**Polar metabolites in the nucleus accumbens of chow-fed male C57BL/6J mice**

Nucleus accumbens, a forebrain region involved in reward and mood, was dissected from male C57BL/6J mice kept on standard chow for six weeks. Tissue extracts were profiled by targeted HILIC LC-MS in positive mode for amino acids, acylcarnitines, nucleosides, neurotransmitters and related compounds.

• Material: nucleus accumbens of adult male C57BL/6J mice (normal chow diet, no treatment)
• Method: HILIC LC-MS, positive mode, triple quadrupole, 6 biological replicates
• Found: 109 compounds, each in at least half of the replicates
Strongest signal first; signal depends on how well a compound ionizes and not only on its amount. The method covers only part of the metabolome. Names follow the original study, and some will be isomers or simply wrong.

Adenosine; Nicotinamide; Glycerophosphocholine; Creatine; CAR 2:0; Hypoxanthine; Betaine; Carnitine; Spermidine; Pipecolic acid; Cytosine; Taurine.
Proline; Histidine; Lysine; 5'-Methylthioadenosine; Choline; 1-Methylhistamine; GABA; CAR 3:0;DC or CAR 4:0;OH; Sarcosine; CAR 4:0; CAR DC 3:0;Me; Picolinic acid.
Leucine; Mevalonic acid; Isoleucine; Citrulline; Dimethylglycine; Glutamic acid; SDMA; S-Adenosylhomocysteine; CAR 14:0; CAR 5:0; Phenylalanine; Phosphoethanolamine.
ADMA; Guanine; Gamma-butyrobetaine; Acetylcholine; Tyrosine; Hydroxyproline; CAR 3:0; Adenine; Valine; NMMA; Creatinine; Serotonin.
Xanthosine; Thiamine; Aspartic acid; CAR 18:1; Methionine; 2'-Deoxycytidine; CAR 16:0; 5-Hydroxytryptophan; Ornithine; Guanidinoacetic acid; beta-Alanine; Alanine.
Thymine; CAR 12:0; Carnosine; Putrescine; CAR 6:0; Phosphocholine; CAR 5:0;DC; Serine; CAR 18:0; CAR 16:0;OH; CAR 18:1;OH; Asparagine.
CAR 5:1; N-Carbamoyl-beta-alanine; Tryptophan; CAR 14:1; Tyramine; CAR 20:4; CAR 20:0; Glycine; Argininosuccinic acid; 5-Methoxytryptophol; cAMP; Methionine sulfoxide.
Dopamine; CAR 10:0; 5-Hydroxytryptophol; 5-Hydroxyindoleacetic acid; CAR 18:2; Kynurenic acid; CAR 7:0; CAR 14:2; N-Acetylserotonin; Epinephrine; DOPA; CAR 12:1.
CAR 8:0; CAR 9:0; CAR 22:6; Indole-3-acetic acid; Thymidine; Spermine; Triiodothyronine; Homocysteine; Anthranilic acid; Thyroxine; CAR 10:2; Kynurenine.
N-Methyltryptamine.

Adenosine, nicotinamide, glycerophosphocholine, creatine and acetylcarnitine give the largest peaks. Acetylcholine and GABA are detected, while dopamine gives only a weak signal with this method.